## Trypanosoma brucei eukaryotic translation initiation factor 2 gamma, putative (Tb927.11.13250)

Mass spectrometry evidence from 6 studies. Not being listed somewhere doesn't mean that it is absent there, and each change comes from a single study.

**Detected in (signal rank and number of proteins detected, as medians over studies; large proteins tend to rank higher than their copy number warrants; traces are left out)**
cultured cells — rank 370 of 3700 (4 studies, 240 to 440)
bloodstream form — rank 420 of 3900 (1 study)

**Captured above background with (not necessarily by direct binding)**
eYFP-MVP1 pull-down vs untagged parental control, Triton X-100 low salt [anti-GFP pull-downs from procyclic-form Trypanosoma brucei brucei cells]: 2.4× (n=3)